vma13, V-type proton ATPase subunit H in Schizosaccharomyces pombe

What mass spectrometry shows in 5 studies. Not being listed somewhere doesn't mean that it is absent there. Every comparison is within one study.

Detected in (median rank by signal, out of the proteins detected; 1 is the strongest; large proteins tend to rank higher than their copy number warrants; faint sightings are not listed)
- cultured cells  no. 710 of 2400 (3 studies, 700 to 760)

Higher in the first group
- Schizosaccharomyces pombe whole-cell lysates | phosphate-free medium for 12 h vs before starvation | 1.9x
- Schizosaccharomyces pombe whole-cell lysates | phosphate-free medium for 24 h vs before starvation | 2.8x
- culture medium of Schizosaccharomyces pombe cells grown in defined synthetic medium for 12 h | phosphate starvation for 12 h vs phosphate-replete medium | 7.9x (n=3)